**Putative phosphoenolpyruvate synthase regulatory protein (Rmet_1452) in Cupriavidus metallidurans**

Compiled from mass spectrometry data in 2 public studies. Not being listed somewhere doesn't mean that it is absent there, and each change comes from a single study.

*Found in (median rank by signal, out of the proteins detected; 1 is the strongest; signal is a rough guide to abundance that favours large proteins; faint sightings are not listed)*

- cultured cells; no. 890 of 1900 (2 studies, 880 to 900)

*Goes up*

- copper (5 days) vs untreated — Cupriavidus metallidurans CH34 cells in mineral water — 2.3× (n=3)
- copper ions (3 days) vs untreated — Cupriavidus metallidurans CH34 cells in mineral water — 2.2× (n=3)
- copper ions (4 days) vs untreated — Cupriavidus metallidurans CH34 cells in mineral water — 3× (n=3)